**Ras-related protein Rab-1B (PF3D7_0512600), Plasmodium falciparum [A0A5K1K8H7]**

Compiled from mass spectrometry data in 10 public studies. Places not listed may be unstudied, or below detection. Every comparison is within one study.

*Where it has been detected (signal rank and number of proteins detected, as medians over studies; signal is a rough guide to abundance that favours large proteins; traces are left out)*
gametocytes  no. 210 of 3300 (2 studies, 100 to 310)
asexual blood stage (Plasmodium falciparum with Homo sapiens)  no. 280 of 5900 (1 study)
cultured cells  no. 240 of 3500 (3 studies, 190 to 270)
stage V gametocytes  no. 250 of 2300 (1 study)
cultured cells (Plasmodium falciparum with Homo sapiens)  no. 490 of 2500 (1 study)

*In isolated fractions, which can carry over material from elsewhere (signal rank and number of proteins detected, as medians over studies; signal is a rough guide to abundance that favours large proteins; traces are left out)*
gametocytes, 25-35% sucrose fraction  no. 32 of 1600 (1 study)
gametocytes, 35-45% sucrose fraction  no. 53 of 1700 (1 study)
gametocytes, 45-60% sucrose fraction  no. 60 of 1700 (1 study)

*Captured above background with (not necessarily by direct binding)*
probe 1590 pull-down vs DMSO control — probe pull-downs from saponin-freed Plasmodium falciparum 3D7 blood-stage parasites — quantified only in probe 1590 (n=3)
probe 1591 pull-down vs DMSO control — probe pull-downs from saponin-freed Plasmodium falciparum 3D7 blood-stage parasites — quantified only in probe 1591 (n=3)
Pfs230-FLAG pull-down vs wild-type (untagged) pull-down — anti-FLAG pull-downs from stage V gametocytes of Plasmodium falciparum NF54/iGP2 — 2.6x (n=3)